# sstT (Serine/threonine transporter SstT), Acinetobacter baumannii [D0C7U1]

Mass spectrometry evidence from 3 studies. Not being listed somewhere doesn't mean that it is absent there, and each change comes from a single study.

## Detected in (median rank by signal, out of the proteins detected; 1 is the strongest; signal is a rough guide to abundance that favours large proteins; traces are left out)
- cultured cells  no. 1100 of 2300 (1 study)

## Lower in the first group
- whole-cell lysates of Acinetobacter baumannii AB5075 grown in LB | surA skp degP triple knockout vs wild type | quantified only in wild type (n=3)

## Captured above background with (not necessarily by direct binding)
- Acinetobacter baumannii ATCC 17978 cultures, streptavidin pull-downs after photoaffinity labelling | 1x MIC photoaffinity probe with UV vs DMSO control without probe | quantified only in 1x probe (n=4)